## Arabidopsis thaliana MRN1 Marneral synthase [Q9FJV8]

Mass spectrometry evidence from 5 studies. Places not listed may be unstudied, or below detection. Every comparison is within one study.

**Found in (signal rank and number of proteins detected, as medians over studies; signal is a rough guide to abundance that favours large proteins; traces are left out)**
  whole plant | no. 2700 of 8300 (2 studies, 1200 to 4200)
  root | no. 3200 of 7600 (3 studies, 2600 to 5200)

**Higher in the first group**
  nitrogen starvation vs control with nitrogen, in Arabidopsis thaliana Col-0 plants: 5.6-fold (n=4)
  nitrogen starvation vs control with nitrogen, in atg5 knockout, in Arabidopsis thaliana plants: 4.7-fold (n=4)
  nitrogen starvation vs control with nitrogen, in atg7 knockout, in Arabidopsis thaliana plants: 3.2-fold (n=4)
  nitrogen starvation vs control with nitrogen, in atg8 nine-gene mutant, in Arabidopsis thaliana plants: 1.5-fold (n=4)